SNAP23 (Synaptosomal-associated protein) in Bos taurus [Q2T9M8]

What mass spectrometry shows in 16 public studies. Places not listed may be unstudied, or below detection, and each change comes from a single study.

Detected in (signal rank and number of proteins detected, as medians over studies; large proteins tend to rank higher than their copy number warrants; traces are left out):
• milk (Bos mutus with Bos taurus): #160 of 410 (1 study)
• sour cream (microbial community with Bos taurus): #170 of 400 (1 study)
• kidney: #660 of 5200 (1 study)
• milk: #210 of 410 (2 studies, 180 to 240)
• kefir (microbial community with Bos taurus): #220 of 390 (1 study)
• 8-12 cell embryo: #530 of 1600 (1 study)
• testis: #990 of 4400 (1 study)
• 4-6 cell embryo: #690 of 1600 (1 study)
• embryo: #730 of 1700 (1 study)
• blastocyst: #1000 of 2200 (2 studies, 580 to 1500)
• sperm: #1000 of 1700 (3 studies, 840 to 1000)
• arcuate nucleus: #2000 of 4300 (1 study)
• rumen epithelium: #2000 of 3000 (1 study)
• granulosa cells: #2400 of 4100 (1 study)

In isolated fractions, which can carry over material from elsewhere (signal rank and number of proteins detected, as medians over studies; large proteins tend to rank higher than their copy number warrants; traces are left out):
• seminal plasma, extracellular vesicles: #93 of 1800 (1 study)
• uterine fluid, extracellular vesicles: #330 of 2100 (1 study)

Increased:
• pregnancy month >7 vs month 1-2 [corpus luteum of German Fleckvieh dairy cows]: 1.8-fold (n=8)

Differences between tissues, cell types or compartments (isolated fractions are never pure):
• outer cortex region 2 vs inner cortex [insoluble fraction of lens cortex fiber cells from bovine lenses]: 4.4-fold higher (n=4)